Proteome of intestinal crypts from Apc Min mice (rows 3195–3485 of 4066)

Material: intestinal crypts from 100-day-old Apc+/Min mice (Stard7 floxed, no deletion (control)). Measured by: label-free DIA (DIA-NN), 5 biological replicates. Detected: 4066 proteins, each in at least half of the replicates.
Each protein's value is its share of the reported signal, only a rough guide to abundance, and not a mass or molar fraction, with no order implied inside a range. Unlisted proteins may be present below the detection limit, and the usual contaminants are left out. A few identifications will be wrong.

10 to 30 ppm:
RIKEN cDNA 2410004B18 gene (2410004B18Rik); RIKEN cDNA 2700062C07 gene (2700062C07Rik); Mitochondrial potassium channel ATP-binding subunit (Abcb8); ATP-binding cassette sub-family D member 3 (Abcd3); Acyl-coenzyme A thioesterase 13 (Acot13); Aldehyde dehydrogenase family 3 member A2 (Aldh3a2); RNA demethylase ALKBH5 (Alkbh5); Activating molecule in BECN1-regulated autophagy protein 1 (Ambra1); Alpha-amylase 1 (Amy1/Amy2a5); Rabankyrin-5 (Ankfy1); Adaptor-related protein complex 1-associated regulatory protein (Ap1ar).
Apolipoprotein C-III (Apoc3); Rho GTPase-activating protein 18 (Arhgap18); Rho guanine nucleotide exchange factor 12 (Arhgef12); Armadillo repeat-containing protein 10 (Armc10); Splicing regulator ARVCF (Arvcf); Activating transcription factor 7-interacting protein 1 (Atf7ip); Endoplasmic reticulum transmembrane helix translocase (Atp13a1); B-cell receptor-associated protein 31 (Bcap31); Breast cancer anti-estrogen resistance protein 1 (Bcar1); Bestrophin-2 (Best2); Biglycan (Bgn).
Protein BNIP5 (Bnip5); BLOC-1-related complex subunit 6 (Borcs6); Bromodomain-containing protein 3 (Brd3/Brd4); Caldesmon 1 (Cald1); Coiled-coil domain-containing protein 85C (Ccdc85c); Cyclin-dependent kinase 9 (Cdk9); Cyclin-dependent kinase inhibitor 1B (Cdkn1b); Centrosomal protein of 131 kDa (Cep131); Choline/ethanolamine kinase (Chkb); CLIP-associating protein 2 (Clasp2); Chymase (Cma1).
Connector enhancer of kinase suppressor of Ras 1 (Cnksr1); Coatomer subunit epsilon (Cope); Cleavage and polyadenylation specificity factor subunit 7 (Cpsf7); Tyrosine-protein kinase CSK (Csk); Chondroitin sulfate proteoglycan 4 (Cspg4); Cathepsin W (Ctsw); Cullin-1 (Cul1); DDB1- and CUL4-associated factor 1 (Dcaf1); Probable ATP-dependent RNA helicase DDX20 (Ddx20); ATP-dependent RNA helicase DHX58 (Dhx58); DnaJ homolog subfamily C member 25 (Dnajc25).
Dihydropyrimidinase-related protein 4 (Dpysl4); Cytoplasmic dynein 1 light intermediate chain 1 (Dync1li1); Receptor-binding cancer antigen expressed on SiSo cells (Ebag9); Enoyl-CoA hydratase domain-containing protein 2, mitochondrial (Echdc2); Enoyl-CoA hydratase domain-containing protein 3, mitochondrial (Echdc3); EH domain-containing protein 1 (Ehd1); Interferon-induced, double-stranded RNA-activated protein kinase (Eif2ak2); Eukaryotic translation initiation factor 2-alpha kinase 3 (Eif2ak3); Eukaryotic translation initiation factor 3 subunit K (Eif3k); Eukaryotic translation initiation factor 4 gamma 2 (Eif4g2); Band 4.1-like protein 5 (Epb41l5).
Ephrin type-B receptor 4 (Ephb4); Erlin-1 (Erlin1); Epithelial splicing regulatory protein 2 (Esrp2); Exocyst complex component 8 (Exoc8); Protein FAM114A2 (Fam114a2); Glycosaminoglycan xylosylkinase (Fam20b); Protein FAM83F (Fam83f); Protocadherin Fat 3 (Fat3); FGFR1 oncogene partner 2 homolog (Fgfr1op2); GDP-fucose protein O-fucosyltransferase 4 (Fut11); Transcription factor GATA-6 (Gata6).
Glutaminase kidney isoform, mitochondrial (Gls); Golgi SNAP receptor complex member 2 (Gosr2); Phospholipid hydroperoxide glutathione peroxidase GPX4 (Gpx4); Protein C10 (Grcc10); GrpE protein homolog 2, mitochondrial (Grpel2); Guanylyl cyclase C (Gucy2c); Tyrosine-protein kinase HCK (Hck); Hematopoietic lineage cell-specific protein (Hcls1); 3'-5' exoribonuclease HELZ2 (Helz2); SWI/SNF-related matrix-associated actin-dependent regulator of chromatin subfamily E member 1-related (Hmg20b); Hippocalcin-like protein 1 (Hpcal1).
HCLS1-binding protein 3 (Hs1bp3); Heat shock protein beta-6 (Hspb6); Interferon-induced 35 kDa protein homolog (Ifi35); GTP-binding protein (Ifi47); Interferon gamma receptor 1 (Ifngr1); Immunoglobulin superfamily DCC subclass member 4 (Igdcc4); Immunoglobulin superfamily member 8 (Igsf8); NF-kappa-B essential modulator (Ikbkg); Iron-sulfur cluster assembly 1 homolog, mitochondrial (Isca1); Inter-alpha-trypsin inhibitor heavy chain H3 (Itih3); Junction-mediating and -regulatory protein (Jmy).
Lysine--tRNA ligase (Kars1); Lysine-specific demethylase 3B (Kdm3b); Kinesin-like protein KIF2A (Kif2a); Krueppel-like factor 13 (Klf13); KRR1 small subunit processome component homolog (Krr1); Laminin subunit alpha-3 (Lama3); Laminin subunit alpha-5 (Lama5); Ribosomal biogenesis protein LAS1L (Las1l); RNA polymerase-associated protein LEO1 (Leo1); Lamin tail domain-containing protein 2 (Lmntd2); U6 snRNA-associated Sm-like protein LSm8 (Lsm8).
Leucine zipper putative tumor suppressor 3 (Lzts3); Macoilin (Maco1); Mannosyl-oligosaccharide 1,2-alpha-mannosidase IA (Man1a1); Mitogen-activated protein kinase kinase kinase 7 (Map3k7); DNA replication licensing factor MCM4 (Mcm4); Nuclear protein MDM1 (Mdm1); Mediator of RNA polymerase II transcription subunit 17 (Med17); Methionine aminopeptidase 1 (Metap1); Alpha-1,3-mannosyl-glycoprotein 2-beta-N-acetylglucosaminyltransferase (Mgat1); Ubiquitin carboxyl-terminal hydrolase MINDY-1 (Mindy1); Unconventional myosin-Ib (Myo1b).
Nebulin (Neb); Nucleolus and neural progenitor protein (Nepro); H/ACA ribonucleoprotein complex subunit 2 (Nhp2); Nucleolar protein 10 (Nol10); Nucleolar protein 8 (Nol8); Nebulin-related-anchoring protein (Nrap); Protein N-terminal asparagine amidohydrolase (Ntan1); Mitochondrial coenzyme A diphosphatase NUDT8 (Nudt8); tRNA N6-adenosine threonylcarbamoyltransferase (Osgep); Partitioning defective 3 homolog (Pard3); Peroxisomal membrane protein 11B (Pex11b).
Sesquipedalian-1 (Pheta1); 14 kDa phosphohistidine phosphatase (Phpt1); Pleckstrin homology domain-containing family F member 1 (Plekhf1); DNA polymerase alpha catalytic subunit (Pola1); DNA-directed RNA polymerase II subunit RPB2 (Polr2b); DNA-directed RNA polymerase II subunit GRINL1A (Polr2m); Protein phosphatase inhibitor 2 (Ppp1r2); Serine/threonine-protein phosphatase 4 regulatory subunit 1 (Ppp4r1); Receptor-type tyrosine-protein phosphatase F (Ptprf); Receptor-type tyrosine-protein phosphatase N2 (Ptprn2); 6-pyruvoyl tetrahydrobiopterin synthase (Pts).
Pumilio homolog 1 (Pum1); Pumilio homolog 2 (Pum2/Pum1); Queuosine 5'-phosphate N-glycosylase/hydrolase (QNG1); Ras-related protein Rab-33B (Rab33b); Rab3 GTPase-activating protein catalytic subunit (Rab3gap1); Ras-related protein Rab-8A (Rab8a); Ras and EF-hand domain-containing protein homolog (Rasef); RNA-binding protein 28 (Rbm28); RNA-binding protein 47 (Rbm47); RNA-binding motif protein, X chromosome (Rbmx); Protein RCC2 (Rcc2).
RalBP1-associated Eps domain-containing protein 1 (Reps1); Replication factor C subunit 1 (Rfc1); DNA-binding protein Rfx5 (Rfx5); Regulator of microtubule dynamics protein 1 (Rmdn1); Reactive oxygen species modulator 1 (Romo1); Ribose-5-phosphate isomerase (Rpia); Small ribosomal subunit protein uS19 (Rps15); U3 small nucleolar RNA-interacting protein 2 (Rrp9); SAP30-binding protein (Sap30bp); Protein strawberry notch homolog 1 (Sbno1); Protein transport protein Sec16B (Sec16b).
Sentrin-specific protease 6 (Senp6); Signal-induced proliferation-associated protein 1 (Sipa1); Proton-coupled zinc antiporter SLC30A1 (Slc30a1); Solute carrier family 38 member 10 (Slc38a10); Zinc transporter ZIP4 (Slc39a4); Pre-mRNA-splicing factor SLU7 (Slu7); Nonsense-mediated mRNA decay factor SMG9 (Smg9); Small nuclear ribonucleoprotein G (Snrpg); SPATS2-like protein (Spats2l); Signal peptide peptidase-like 2A (Sppl2a); Spectrin beta chain, erythrocytic (Sptb).
Sterol regulatory element-binding protein 2 (Srebf2); Striatin-interacting protein 1 (Strip1); Synemin (Synm); Threonine--tRNA ligase 2, cytoplasmic (Tars3); Transforming growth factor-beta-induced protein ig-h3 (Tgfbi); THAP domain-containing protein 11 (Thap11); Thrombospondin-4 (Thbs4); Trimethyllysine dioxygenase, mitochondrial (Tmlhe); Tensin-2 (Tns2); Tenascin XB (Tnxb); DNA topoisomerase 2-alpha (Top2a).
TP53-binding protein 1 (Tp53bp1); Transcription termination factor 1 (Ttf1); Titin (Ttn); Terminal uridylyltransferase 7 (Tut7); Thioredoxin domain-containing protein 9 (Txndc9); Ubiquitin carboxyl-terminal hydrolase isozyme L3 (Uchl3); V-set and immunoglobulin domain-containing protein 2 (Vsig2); WD repeat-containing protein 43 (Wdr43); WAS/WASL-interacting protein family member 1 (Wipf1); Protein yippee-like 5 (Ypel5); AN1-type zinc finger protein 1 (Zfand1).
Zinc finger, C3H1-type-containing (Zfc3h1); Zinc finger RNA-binding protein (Zfr); Zinc finger protein 318 (Znf318); Zinc finger protein 516 (Znf516); Zinc finger protein 672 (Znf672); E3 ubiquitin-protein ligase ZNRF2 (Znrf2).

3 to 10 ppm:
Short/branched chain specific acyl-CoA dehydrogenase, mitochondrial (Acadsb); Aminoacyl tRNA synthase complex-interacting multifunctional protein 2 (Aimp2); Ankyrin repeat domain-containing protein 13A (Ankrd13a); Ankyrin repeat domain-containing protein 17 (Ankrd17); Arginase-1 (Arg1); Rho guanine nucleotide exchange factor 28 (Arhgef28); Rho guanine nucleotide exchange factor 40 (Arhgef40); cAMP-regulated phosphoprotein 19 (Arpp19); BAG family molecular chaperone regulator 3 (Bag3); Biogenesis of lysosome-related organelles complex 1 subunit 3 (Bloc1s3); C2 calcium-dependent domain-containing 4A (C2cd4a); Protein CASC3 (Casc3); Caskin-2 (Caskin2); Pyrethroid hydrolase Ces2e (Ces2e); Chloride intracellular channel protein 5 (Clic5); Chloride intracellular channel protein 6 (Clic6); Calponin-2 (Cnn2); Conserved oligomeric Golgi complex subunit 2 (Cog2); Cytochrome c oxidase assembly protein COX20, mitochondrial (Cox20); Carnitine O-acetyltransferase (Crat); Crystallin beta-gamma domain-containing 2 (Crybg2).
Lambda-crystallin homolog (Cryl1); CYFIP-related Rac1 interactor B (Cyrib); Deoxycytidine kinase (Dck); Dystonin (Dst); EGF-containing fibulin-like extracellular matrix protein 2 (Efemp2); Fibrillin-1 (Fbn1); Fucose mutarotase (Fuom); Guanine nucleotide-binding protein G(I)/G(S)/G(O) subunit gamma-5 (Gng5); G patch domain-containing protein 2 (Gpatch2); Homeobox protein Hox-A13 (Hoxa13); Interferon regulatory factor 2 (Irf2); Laminin subunit alpha-4 (Lama4); Probable D-lactate dehydrogenase, mitochondrial (Ldhd); Protein LSM14 homolog A (Lsm14a); Leukotriene A-4 hydrolase (Lta4h); Lactotransferrin (Ltf); Leucine zipper transcription factor-like protein 1 (Lztfl1); ADP-ribose glycohydrolase MACROD1 (Macrod1); Alpha-mannosidase 2C1 (Man2c1); MAP/microtubule affinity-regulating kinase 3 (Mark3); Mitochondrial antiviral-signaling protein (Mavs).
Mediator of RNA polymerase II transcription subunit 15 (Med15); 7SK snRNA methylphosphate capping enzyme (Mepce); Double-strand break repair protein MRE11 (Mre11); Large ribosomal subunit protein mL49 (Mrpl49); Mitochondrial fission regulator 1 (Mtfr1); N-alpha-acetyltransferase 50 (Naa50); NADH dehydrogenase [ubiquinone] 1 alpha subcomplex assembly factor 3 (Ndufaf3); N-myc-interactor (Nmi); Nicotinamide/nicotinic acid mononucleotide adenylyltransferase 3 (Nmnat3); Iron-sulfur cluster transfer protein NUBPL (Nubpl); Diphosphoinositol polyphosphate phosphohydrolase 2 (Nudt4); Nuclear pore complex protein Nup54 (Nup54); Oxysterol-binding protein (Osbpl7); OTU domain-containing protein 7B (Otud7b); [Pyruvate dehydrogenase [acetyl-transferring]]-phosphatase 1, mitochondrial (Pdp1); PHD finger protein 10 (Phf10); Phosphoserine aminotransferase (Psat1); Protein-tyrosine kinase 2-beta (Ptk2b); Paxillin (Pxn); UPF0688 protein C1orf174 homolog (Q80WR5); Ras-related protein Rab-10 (Rab10).
Ras-related protein Rab-1B (Rab1b); Rab GTPase-activating protein 1 (Rabgap1/Rabgap1l); Ankycorbin (Rai14); Retinol dehydrogenase 13 (Rdh13); Rapamycin-insensitive companion of mTOR (Rictor); Antiviral innate immune response receptor RIG-I (Rigi); Tyrosine-protein kinase transmembrane receptor ROR2 (Ror2); Large ribosomal subunit protein uL30-like 1 (Rpl7l1); Small ribosomal subunit protein eS27-like (Rps27l); Arginine/serine-rich protein 1 (Rsrp1); Protein S100-A9 (S100a9); SAM and SH3 domain-containing protein 1 (Sash1); Semaphorin-3C (Sema3c); Sentrin-specific protease 7 (Senp7); Splicing factor 3A subunit 2 (Sf3a2); Stromal membrane-associated protein 1 (Smap1); Small nuclear ribonucleoprotein F (Snrpf); Spartin (Spart); Sulfiredoxin-1 (Srxn1); Inactive C-alpha-formylglycine-generating enzyme 2 (Sumf2); Seminal vesicle secretory protein 5 (Svs5).
Transcription initiation factor TFIID subunit 10 (Taf10); Transforming growth factor beta-1-induced transcript 1 protein (Tgfb1i1); Thrombospondin-3 (Thbs3); THO complex subunit 7 homolog (Thoc7); Tumor protein p53-inducible protein 11 (Trp53i11); tRNA-splicing endonuclease subunit Sen2 (Tsen2); Testis-specific Y-encoded-like protein 1 (Tspyl1); Ubiquitin-associated domain-containing protein 2 (Ubac2); Intermembrane lipid transfer protein VPS13C (Vps13c); Tyrosine--tRNA ligase, mitochondrial (Yars2); Zinc finger protein 384 (Zfp384); Zinc finger protein 644 (Zfp644); Zinc finger CCCH-type with G patch domain-containing protein (Zgpat); Zinc finger protein 280C (Znf280c).